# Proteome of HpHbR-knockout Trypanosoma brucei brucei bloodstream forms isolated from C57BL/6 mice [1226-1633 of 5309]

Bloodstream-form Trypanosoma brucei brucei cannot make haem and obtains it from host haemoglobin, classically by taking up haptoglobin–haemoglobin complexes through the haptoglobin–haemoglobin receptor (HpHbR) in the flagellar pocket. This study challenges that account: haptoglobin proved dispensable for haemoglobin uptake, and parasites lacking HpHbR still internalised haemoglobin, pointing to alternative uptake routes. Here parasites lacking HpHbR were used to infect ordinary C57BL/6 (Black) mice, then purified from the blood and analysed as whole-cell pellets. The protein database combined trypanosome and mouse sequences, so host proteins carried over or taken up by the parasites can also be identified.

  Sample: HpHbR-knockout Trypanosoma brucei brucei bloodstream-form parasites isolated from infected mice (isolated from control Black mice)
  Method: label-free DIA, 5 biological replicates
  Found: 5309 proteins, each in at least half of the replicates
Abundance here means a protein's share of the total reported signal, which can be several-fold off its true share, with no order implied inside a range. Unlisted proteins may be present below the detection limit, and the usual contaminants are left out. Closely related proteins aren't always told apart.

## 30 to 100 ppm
symbol	protein	matched_species
C3	Complement C3	Mus musculus
CFAP44	Cilia- and flagella-associated protein 44	Trypanosoma brucei
Eif4g1	Eukaryotic translation initiation factor 4 gamma 1	Mus musculus
Hp	Haptoglobin	Mus musculus
Ighm	Immunoglobulin heavy constant mu	Mus musculus
PBP1	PAB1-binding protein 1	Trypanosoma brucei
PRMT7	Protein arginine N-methyltransferase 7	Trypanosoma brucei
Tb10.v4.0036	leucine carboxyl methyltransferase, putative	Trypanosoma brucei
Tb10.v4.0045	chrX additional, unordered contigs, prohibitin, putative	
Tb11.02.5080b	Endoplasmic Reticulum-Golgi Intermediate Compartment (ERGIC)/Endoplasmic reticulum vesicle transporter, putative	
Tb11.v5.0166	hypothetical protein, conserved	
Tb11.v5.0183	hypothetical protein, conserved	
Tb11.v5.0232	hypothetical protein, conserved	
Tb11.v5.0261	adenosine 5'-monophosphoramidase, putative	
Tb11.v5.0271	trypanin, putative	
Tb11.v5.0366	hypothetical protein, conserved	
Tb11.v5.0387	cell-division control protein 2 homolog 6, putative	
Tb11.v5.0422	SET domain protein 1	
Tb11.v5.0427	peroxisome assembly protein, putative	
Tb11.v5.0480	DNA-directed RNA polymerase, alpha subunit, putative	
Tb11.v5.0578	Plasma-membrane choline transporter, putative	
Tb11.v5.0616	paraflagellar rod protein, putative	
Tb11.v5.0671	protein kinase A catalytic subunit, putative	
Tb927.1.1380	serine/threonine protein phosphatase 2A regulatory subunit, putative	Trypanosoma brucei
Tb927.1.1400	Overproducer of inositol protein 10 homolog, putative	Trypanosoma brucei
Tb927.1.1420	conserved protein, unknown function	Trypanosoma brucei
Tb927.1.3000	amidohydrolase, putative	Trypanosoma brucei
Tb927.1.3170	CHORD, putative	Trypanosoma brucei
Tb927.1.4280	PDZ domain-containing protein	Trypanosoma brucei
Tb927.1.4490	N-acetyltransferase 2, putative	Trypanosoma brucei
Tb927.1.4500	SNARE associated Golgi protein, putative	Trypanosoma brucei
Tb927.1.4680	Kinetochore interacting protein 6	Trypanosoma brucei
Tb927.1.4740	FAM91 N-terminus/FAM91 C-terminus, putative	Trypanosoma brucei
Tb927.1.4870	expression site-associated gene 1 (ESAG1) protein, putative, expression site-associated gene (ESAG) protein, putative	Trypanosoma brucei
Tb927.10.10610	protein tyrosine phosphatase, putative	
Tb927.10.10880	ATP-binding cassette sub-family F member 1, putative	
Tb927.10.11020	DNA mismatch repair protein MSH2, putative	
Tb927.10.11250	Coiled-coil domain-containing protein 40 homolog	
Tb927.10.11530	hypothetical protein, conserved	
Tb927.10.11800	Axonemal inner arm dynein light chain, putative	
Tb927.10.12010	hypothetical protein, conserved	
Tb927.10.12090	RNA-binding protein, putative	
Tb927.10.12130	Ubiquitin family, putative	
Tb927.10.12180	hypothetical protein, conserved	
Tb927.10.12390	cAMP response protein 6	
Tb927.10.12500	P-type H+-ATPase, putative	
Tb927.10.12810	cholinephosphate cytidylyltransferase A, putative	
Tb927.10.13110	Outer arm dynein light chain 7	
Tb927.10.13320	DNA-directed RNA polymerase II/III subunit, putative	
Tb927.10.13480	CAMK/CAMKL family protein kinase, putative	
Tb927.10.13650	ADP-ribosylation factor-like protein 2-binding protein, putative	
Tb927.10.13800	hypothetical protein, conserved	
Tb927.10.13930	phosphatidic acid phosphatase, putative	
Tb927.10.13950	tubulin-specific chaperone, putative	
Tb927.10.1420	metallo-peptidase, Clan MG, Family M24	
Tb927.10.14220	hypothetical protein, conserved	
Tb927.10.14520	Basal body protein	
Tb927.10.14680	ribosome biogenesis protein, putative	
Tb927.10.15280	Domain of Unknown Function (DUF1042), putative	
Tb927.10.15530	ABC transport system ATP-binding protein, putative	
Tb927.10.15580	dynein light chain, putative	
Tb927.10.15710	mitochondrial carrier protein	
Tb927.10.15740	WD40 repeat-containing protein	
Tb927.10.1630	atp-binding cassette sub-family e member 1	
Tb927.10.1890	cysteine peptidase, Clan CA, family C2, putative	
Tb927.10.1980	hypothetical protein, conserved	
Tb927.10.1990	major vault protein, putative	
Tb927.10.240	peroxin 14	
Tb927.10.2610	Domain of unknown function (DUF1935), putative	
Tb927.10.2700	predicted WD40 repeat protein	
Tb927.10.2940	Soluble NSF attachment protein, SNAP, putative	
Tb927.10.2950	hypothetical protein, conserved	
Tb927.10.3200	U2 splicing auxiliary factor, putative	
Tb927.10.3330	DDRGK domain containing protein, putative	
Tb927.10.4270	coatomer subunit zeta, putative	
Tb927.10.4620	peptidyl-prolyl cis-trans isomerase, putative	
Tb927.10.4850	hypothetical protein, conserved	
Tb927.10.4900	TPR-repeat-containing chaperone protein DNAJ, putative	
Tb927.10.5430	Flagellar C1a complex subunit C1a-32, putative	
Tb927.10.5520	AmmeMemoRadiSam system protein B, putative	
Tb927.10.5680	procyclin-associated gene 1 (PAG1) protein, putative	
Tb927.10.5880	Cytoskeleton-associated protein 67 kDa	
Tb927.10.5980	leucine-rich repeat protein (LRRP), putative	
Tb927.10.6230	MORN repeat containing protein	
Tb927.10.6550	Poly(ADP-ribose) polymerase and DNA-Ligase Zn-finger region/Zinc-finger (CX5CX6HX5H) motif containing protein, putative	
Tb927.10.6610	chaperone protein DnaJ, putative	
Tb927.10.6670	dynein light chain, putative	
Tb927.10.6820	hypothetical protein, conserved	
Tb927.10.6980	caltractin, putative	
Tb927.10.7200	TPR repeat, putative	
Tb927.10.7420	bromodomain factor 2 protein, putative	
Tb927.10.7450	Ribosomal RNA processing protein 41A	
Tb927.10.7510	chromatin binding protein, putative	
Tb927.10.7730	Domain of unknown function (DUF4496), putative	
Tb927.10.7880	Sperm tail/Sperm tail C-terminal domain containing protein, putative	
Tb927.10.7990	replication factor C subunit 3, putative	
Tb927.10.8080	Uncharacterized conserved protein (DUF2042), putative	
Tb927.10.8110	Protein of unknown function (DUF2453), putative	
Tb927.10.8170	Nucleoporin NUP144	
Tb927.10.8200	Ribosomal protein L1p/L10e family, putative	
Tb927.10.8640	Galactose oxidase, central domain containing protein, putative	
Tb927.10.8830	Flagellum attachment zone protein 5	
Tb927.10.8920	ras-like small GTPase, putative	
Tb927.10.9330	hypothetical protein, conserved	
Tb927.10.9440	NADH dehydrogenase	
Tb927.10.9640	hypothetical protein, conserved	
Tb927.10.9840	chaperone protein DnaJ, putative	
Tb927.10.9890	hypothetical protein, conserved	
Tb927.10.9970	hypothetical protein, conserved	
Tb927.11.10060	Biotin--acetyl-CoA-carboxylase ligase, putative	
Tb927.11.10090	hypothetical protein, conserved	
Tb927.11.10220	hypothetical protein, conserved	
Tb927.11.10300	hypothetical protein, conserved	
Tb927.11.10380	hypothetical protein, conserved	
Tb927.11.11160	Low-affinity phosphate transporter PHO91 (fragment)	
Tb927.11.11280	hypothetical protein, conserved	
Tb927.11.11380	SUMO-interacting motif-containing protein	
Tb927.11.11710	Putative serine esterase (DUF676), putative	
Tb927.11.11850	splicing factor 3B subunit 1, putative	
Tb927.11.1210	Domain of unknown function (DUF4470)/Domain of unknown function (DUF4471), putative	
Tb927.11.12360	ankyrin repeat protein, putative	
Tb927.11.12410	kinetoplastid kinetochore protein 10	
Tb927.11.12540	leucine-rich repeat protein (LRRP), putative	
Tb927.11.1270	mitochondrial ATP synthase subunit ATPTB6	
Tb927.11.12860	cAMP response protein, putative	
Tb927.11.12940	Uncharacterised protein family (UPF0160), putative	
Tb927.11.1330	Stress responsive A/B Barrel Domain, putative	
Tb927.11.13360	AAA ATPase, putative	
Tb927.11.13690	Radial spoke protein 11	
Tb927.11.13750	Ras-related protein Rab4	
Tb927.11.13770	LEM3 (ligand-effect modulator 3) family / CDC50 family, putative	
Tb927.11.13860	hypothetical protein, conserved	
Tb927.11.13970	Pab1p-dependent poly(A) ribonuclease subunit, putative	
Tb927.11.14220	Regulator of ESAG9-1	
Tb927.11.14330	HECT-domain (ubiquitin-transferase), putative	
Tb927.11.14340	exportin 1	
Tb927.11.14460	ADP-ribosylation factor GTPase activating protein 1, putative	
Tb927.11.14560	Cleavage and polyadenylation specificity factor CPSF160, putative	
Tb927.11.14620	expression site-associated gene 2 (ESAG2) protein, putative	
Tb927.11.14960	pumilio/PUF RNA binding protein 7, putative	
Tb927.11.15190	Domain of unknown function (DUF4200), putative	
Tb927.11.15750	AMP deaminase, putative	
Tb927.11.15870	hypothetical protein, conserved	
Tb927.11.15970	Guanine nucleotide exchange factor in Golgi transport N-terminal/Sec7 domain containing protein, putative	
Tb927.11.16090	Outer dynein arm docking complex protein 2, putative	
Tb927.11.16770	glucosamine-6-phosphate isomerase, putative	
Tb927.11.1680	vesicular-fusion protein SEC18, putative	
Tb927.11.16880	leucine-rich repeat protein (LRRP), putative	
Tb927.11.2090	choline kinase	
Tb927.11.2140	cyclic nucleotide-binding domain containing protein, putative	
Tb927.11.2260	Eukaryotic translation initiation factor 4E-1	
Tb927.11.2340	hypothetical protein, conserved	
Tb927.11.2420	Tubulin-tyrosine ligase family, putative	
Tb927.11.260	Putative intraflagellar transport protein F6	
Tb927.11.2790	Cilia- and flagella-associated protein 91, putative	
Tb927.11.3350	phospholipid-transporting ATPase 1-like protein, putative	
Tb927.11.3360	Component of motile flagella 22	
Tb927.11.3680	calmodulin, putative	
Tb927.11.4320	Uncharacterized ACR, COG1678, putative	
Tb927.11.4950	hypothetical protein, conserved	
Tb927.11.5290	mitochondrial carrier protein	
Tb927.11.530	RNA-binding protein, putative	
Tb927.11.5370	hypothetical protein, conserved	
Tb927.11.5600	Archaic Translocase of outer membrane 14 kDa subunit	
Tb927.11.5650	replication factor C, subunit 1, putative	
Tb927.11.5840	Eukaryotic translation initiation factor 1, putative, Protein translation factor SUI1 homolog, putative	
Tb927.11.5850	RNA-binding protein 38, putative	
Tb927.11.6050	Flagellar-associated PapD-like, putative	
Tb927.11.610	hypothetical protein, conserved	
Tb927.11.6130	SKP1-like protein	
Tb927.11.6270	inositol-1,4,5-trisphosphate (IP3) 5-phosphatase, putative	
Tb927.11.6330	6-phosphogluconolactonase	
Tb927.11.6420	hypothetical protein, conserved	
Tb927.11.6710	predicted tetratricopeptide repeat (TPR) protein	
Tb927.11.7210	eukaryotic translation initiation factor 2-alpha kinase 1, putative	
Tb927.11.7430	hypothetical protein, conserved	
Tb927.11.7900	mitochondrial RNA binding protein 16	
Tb927.11.8030	microtubule inner protein MC9	
Tb927.11.8120	protein transport protein SEC13, putative	
Tb927.11.8230	hypothetical protein, conserved	
Tb927.11.8300	hypothetical protein, conserved	
Tb927.11.8430	hypothetical protein, conserved	
Tb927.11.8890	DNA-dependent RNA polymerases, putative	
Tb927.11.9550	replication factor C, subunit 4, putative	
Tb927.11.9670	aminomethyltransferase, mitochondrial, putative	
Tb927.11.9760	hypothetical protein, conserved	
Tb927.2.1210	retrotransposon hot spot protein 4 (RHS4), putative	
Tb927.2.1810	chromatin-remodeling complex atpase chain iswi	
Tb927.2.2230	hypothetical protein, conserved	
Tb927.2.2260	phosphatidylinositol kinase related protein, putative	
Tb927.2.2340	Glycerophosphoryl diester phosphodiesterase family, putative	
Tb927.2.3320	65 kDa invariant surface glycoprotein	
Tb927.2.3780	translation initiation factor IF-2, putative	
Tb927.2.4780	hypothetical protein, conserved	
Tb927.2.4870	kinetoplastid-specific dual specificity phosphatase, putative	
Tb927.3.1030	RNA-binding protein	
Tb927.3.1150	Conserved hypothetical ATP binding protein, putative	
Tb927.3.1190	hypothetical protein, conserved	
Tb927.3.1200	EF-hand domain pair, putative	
Tb927.3.1430	chaperone protein DnaJ, putative	
Tb927.3.1920	General negative regulator of transcription subunit 5	
Tb927.3.2090	Xaa-Pro aminopeptidase, putative	
Tb927.3.2420	Microsomal signal peptidase 12 kDa subunit (SPC12), putative	
Tb927.3.2470	Pumilio homology domain family member 8	
Tb927.3.2670	Kinetoplast polyadenylation factor 5	
Tb927.3.2680	Ubiquitin-like domain containing protein, putative	
Tb927.3.2880	mitochondrial ATP synthase subunit i/j	
Tb927.3.2950	ribonuclease inhibitor- like protein	
Tb927.3.3030	phosphatidylcholine transfer protein, putative	
Tb927.3.3040	Right handed beta helix region, putative	
Tb927.3.3200	microtubule inner protein MC15	
Tb927.3.3220	RNA polymerase-associated protein CTR9, putative	
Tb927.3.3610	peroxisomal targeting signal 2 receptor, putative	
Tb927.3.3670	Triple RNA binding domain protein 3	
Tb927.3.3900	carnitine O-palmitoyltransferase II, putative	
Tb927.3.4660	WD domain, G-beta repeat, putative	
Tb927.3.5010	hypothetical protein, conserved	
Tb927.3.5420	protein transport protein Sec24	
Tb927.3.5530	Tb-292 membrane associated protein	
Tb927.3.690	CMGC/RCK protein kinase, putative	
Tb927.3.910	tubulin gamma chain	
Tb927.4.1040	hypothetical protein, conserved	
Tb927.4.1090	endosomal integral membrane protein, putative	
Tb927.4.1510	phospholipid-translocating ATPase, putative	
Tb927.4.1690	Retinal Maintenance, putative	
Tb927.4.1710	rhodanese-like domain containing protein, putative	
Tb927.4.2020	AP-3 complex subunit mu, putative	
Tb927.4.2030	DNA/RNA-binding protein Alba 4	
Tb927.4.2300	hypothetical protein, conserved	
Tb927.4.2350	twinfilin	
Tb927.4.2880	Nucleoporin NUP225	
Tb927.4.3160	dihydroxyacetone phosphate acyltransferase, putative	
Tb927.4.3310	SET domain protein 14	
Tb927.4.3790	ubiquitin carboxyl-terminal hydrolase, putative	
Tb927.4.3840	nucleolar protein, putative	
Tb927.4.4130	Flagellar-associated protein 59, putative	
Tb927.4.4340	Domain of unknown function (DUF4498), putative	
Tb927.4.4360	monoglyceride lipase, putative	
Tb927.4.4470	adenylyl cyclase	
Tb927.4.4540	zinc finger domain, LSD1 subclass, putative	
Tb927.4.4670	MYND finger, putative	
Tb927.4.4690	microtubule inner protein MC2	
Tb927.4.4830	amino acid transporter, putative	
Tb927.4.5340	Flagellum attachment zone protein 11	
Tb927.4.5370	Component of motile flagella 39	
Tb927.4.620	hypothetical protein, conserved	
Tb927.4.750	50S ribosomal protein L7Ae, putative	
Tb927.4.890	small nuclear ribonucleoprotein sm d3	
Tb927.5.1100	peroxisome targeting signal 1 receptor	
Tb927.5.1270	Acidic leucine-rich nuclear phosphoprotein 32 family member	
Tb927.5.1280	alanine racemase, putative	
Tb927.5.1630	hypothetical protein, conserved	
Tb927.5.1690	hypothetical protein, conserved	
Tb927.5.1820	60S acidic ribosomal protein, putative	
Tb927.5.1900	Outer dynein arm docking complex protein 1, putative	
Tb927.5.2140	regulator of nonsense transcripts 1	
Tb927.5.2290	U5 small nuclear ribonucleoprotein 200 kDa helicase, putative	
Tb927.5.2380	hydrolase, alpha/beta fold family, putative	
Tb927.5.2410	kinesin E	
Tb927.5.2690	inositol-1(or 4)-monophosphatase 1, putative	
Tb927.5.2750	Alpha/beta hydrolase family, putative	
Tb927.5.2780	mitochondrial DNA polymerase beta	
Tb927.5.2930	mitochondrial ATP synthase subunit d	
Tb927.5.2960	phosphoribosylpyrophosphate synthetase, putative	
Tb927.5.3250	hypothetical protein, conserved	
Tb927.5.3260	WD domain, G-beta repeat, putative	
Tb927.5.3350	iron superoxide dismutase A, mitochondrial	
Tb927.5.3510	structural maintenance of chromosome 3 , putative	
Tb927.5.3710	Inositol phosphosphingolipids phospholipase C	
Tb927.5.3920	Peroxisome biogenesis factor 6	
Tb927.5.3970	adenylate kinase, putative	
Tb927.5.590	protein phosphatase 1, regulatory subunit, putative	
Tb927.5.610	acidic phosphatase, putative	
Tb927.5.760	Cell cycle sequence binding phosphoprotein, putative	
Tb927.5.780	hypothetical protein, conserved	
Tb927.5.860	Selenoprotein T, putative	
Tb927.5.930	NADH-dependent fumarate reductase	
Tb927.5.940	NADH-dependent fumarate reductase, putative	
Tb927.5.970	class I transcription factor A, subunit 6	
Tb927.6.1080	hydroxyacylglutathione hydrolase, putative, glyoxalase II	
Tb927.6.1480	WD40 repeat-containing protein	
Tb927.6.1900	essential nuclear protein 1, putative	
Tb927.6.2170	co-chaperone GrpE, putative	
Tb927.6.2230	RGG protein	
Tb927.6.2250	rac serine-threonine kinase, putative	
Tb927.6.2420	p22 protein precursor	
Tb927.6.2690	ubiquitin carboxyl-terminal hydrolase, putative, cysteine peptidase, Clan CA, family C19, putative	
Tb927.6.2860	WD domain, G-beta repeat, putative	
Tb927.6.2880	kinetoplastid-specific kinesin, group 2	
Tb927.6.2930	ATPase family associated with various cellular activities (AAA), putative	
Tb927.6.3050	Aldehyde dehydrogenase 3, putative	
Tb927.6.3670	paraflagellar rod component, putative	
Tb927.6.3680	Present in the outer mitochondrial membrane proteome 31	
Tb927.6.410	hypothetical protein, conserved	
Tb927.6.4210	aldehyde dehydrogenase, putative	
Tb927.6.4410	S-adenosylmethionine decarboxylase proenzyme	Trypanosoma brucei
Tb927.6.4550	hypothetical protein, conserved	
Tb927.6.4610	Ankyrin repeats (3 copies), putative	
Tb927.6.4970	serine/arginine-rich protein specific kinase SRPK, putative	
Tb927.6.5050	V-type ATPase, C subunit, putative	
Tb927.6.815	hypothetical protein	
Tb927.6.850	ccr4-not transcription complex subunit 2	
Tb927.6.930	metacaspase MCA3	
Tb927.7.1130	glutathione peroxidase-like 2, trypanothione/tryparedoxin dependent peroxidase 2	
Tb927.7.1170	RNA-binding protein Y14	
Tb927.7.1670	Eukaryotic translation initiation factor 4E type 6	
Tb927.7.2170	Nucleolar protein 168	
Tb927.7.230	40S ribosomal protein S33, putative	
Tb927.7.2310	DNA primase small subunit, putative	
Tb927.7.2400	tyrosyl-tRNA synthetase, putative	
Tb927.7.2590	prefoldin, putative	
Tb927.7.270	ribosome production factor 2	
Tb927.7.2700	NADH-cytochrome b5 reductase, putative	
Tb927.7.280	cyclophilin-type peptidyl-prolyl cis-trans isomerase, putative	
Tb927.7.3160	Cytoplasmic dynein 1 heavy chain (DYNC1H1), putative	
Tb927.7.3770	Bifunctional NAD(P)H-hydrate repair enzyme	
Tb927.7.3780	Nuclear poly(A) polymerase 2	
Tb927.7.3920	hypothetical protein, conserved	
Tb927.7.4000	glutathione synthetase, putative	
Tb927.7.510	hypothetical protein, conserved	
Tb927.7.5190	hypothetical protein, conserved	
Tb927.7.5840	hypothetical protein, conserved	
Tb927.7.5920	mercaptopyruvate sulfurtransferase, putative	
Tb927.7.6280	Domain of unknown function (DUF3508), putative	
Tb927.7.6620	Probable N6-adenine methyltransferase, putative	
Tb927.7.6640	hypothetical protein, conserved	
Tb927.7.6670	hypothetical protein, conserved	
Tb927.7.6770	Acyl CoA binding protein, putative	
Tb927.7.6890	methyltransferase domain containing protein, putative	
Tb927.7.7360	cdc2-related kinase 2	
Tb927.7.7410	Trans-2-enoyl-ACP reductase 2, putative	
Tb927.7.820	dynein arm light chain, axonemal, putative	
Tb927.7.880	RNA-binding protein, putative	
Tb927.7.900	hypothetical protein, conserved	
Tb927.8.1050	SUMO-interacting motif-containing protein	
Tb927.8.1230	hypothetical protein, conserved	
Tb927.8.1290	SUMO-interacting motif-containing protein	
Tb927.8.1590	ubiquitin-protein ligase, putative	
Tb927.8.1740	Mitochondrial import inner membrane translocase subunit TIM62	
Tb927.8.1940	endosomal integral membrane protein, putative	
Tb927.8.1950	flavin-trafficking protein, putative	
Tb927.8.1980	Beta propeller protein 1	
Tb927.8.2120	hypothetical protein, conserved	
Tb927.8.3410	Inositol hexakisphosphate, putative	
Tb927.8.3690	isocitrate dehydrogenase	
Tb927.8.3710	3'-5' exonuclease	
Tb927.8.3970	oxidoreductase, putative	
Tb927.8.4360	hypothetical protein, conserved	
Tb927.8.4380	Archaic translocase of outer membrane 12 kDa subunit	
Tb927.8.4570	Zinc finger, C3HC4 type (RING finger), putative	
Tb927.8.4770	small GTP-binding protein Rab18	
Tb927.8.5060	ADP-ribosylation factor-like protein 6	
Tb927.8.5090	DNA-directed RNA polymerase I largest subunit	
Tb927.8.5510	apurinic/apyrimidinic endonuclease, putative	
Tb927.8.5830	SMP-30/Gluconolaconase/LRE-like region, putative	
Tb927.8.6270	hypothetical protein, conserved	
Tb927.8.6450	inhibitor of cysteine peptidase	
Tb927.8.690	peptidyl-prolyl cis-trans isomerase	
Tb927.8.6910	cyclophilin, putative	
Tb927.8.6980	Flagellum attachment zone protein 14	
Tb927.8.7020	Peptidase 1	
Tb927.8.7040	hypothetical protein, conserved	
Tb927.8.7260	kinetoplast-associated protein, putative	
Tb927.8.7720	hypothetical protein, conserved	
Tb927.8.7790	zinc finger domain, LSD1 subclass, putative	
Tb927.8.8090	UDP-Gal or UDP-GlcNAc-dependent glycosyltransferase, putative	
Tb927.8.8340	CRAL/TRIO domain containing protein, putative	
Tb927.9.10560	Archaic Translocase of outer membrane 19 kDa subunit	
Tb927.9.10570	predicted zinc finger protein	
Tb927.9.10790	hypothetical protein	
Tb927.9.11100	cAMP-dependent protein kinase catalytic subunit 1	
Tb927.9.11850	structural maintenance of chromosome 1, putative	
Tb927.9.12170	leucine-rich repeat protein (LRRP), putative	
Tb927.9.12360	RNA-binding protein, putative	
Tb927.9.12700	phospholipase A1, putative	
Tb927.9.12730	chaperone protein DnaJ, putative	
Tb927.9.12900	RNA polymerase-associated protein LEO1, putative	
Tb927.9.12990	hypothetical protein, conserved	
Tb927.9.13490	metallo-peptidase, Clan MG, Family M24, aminopeptidase P, putative	
Tb927.9.1350	hypothetical protein, conserved	
Tb927.9.15000	proteasome complex subunit Rpn13 ubiquitin receptor, putative	
Tb927.9.1520	hypothetical protein, conserved	
Tb927.9.1680	Lys-63-specific deubiquitinase BRCC36, putative	
Tb927.9.1710	hypothetical protein, conserved	
Tb927.9.1960	nitrilase, putative	
Tb927.9.1980	hypothetical protein, conserved	
Tb927.9.2400	hypothetical protein, conserved	
Tb927.9.2900	U3 small nucleolar RNA-associated protein 10, putative	
Tb927.9.3400	endo-beta-N-acetylglucosaminidase, putative	
Tb927.9.3630	BSD domain containing protein, putative	
Tb927.9.3820	syntaxin, putative	
Tb927.9.4390	DNA-damage inducible protein DDI1-like protein	
Tb927.9.4420	Beat-regulation protein	
Tb927.9.4960	hypothetical protein, conserved	
Tb927.9.5460	Eukaryotic translation initiation factor 4 gamma 2	
Tb927.9.5520	ubiquitin carboxyl-terminal hydrolase, putative	
Tb927.9.6040	E1-like ubiquitin-activating enzyme, putative	
Tb927.9.6090	PTP1-interacting protein, 39 kDa	
Tb927.9.6360	hypothetical protein, conserved	
Tb927.9.6450	peroxisomal membrane protein (Pex16), putative	
Tb927.9.8180	Flagellum attachment zone protein 31	
Tb927.9.8190	microtubule inner protein MC13	
Tb927.9.8410	chaperone protein DnaJ, putative	
Tb927.9.8520	hypothetical protein, conserved	
Tb927.9.8820	hypothetical protein, conserved	
Tb927.9.9450	zinc finger protein family member, putative	
Tb927.9.9520	zinc finger protein family member, putative	
Ttn	Titin	Mus musculus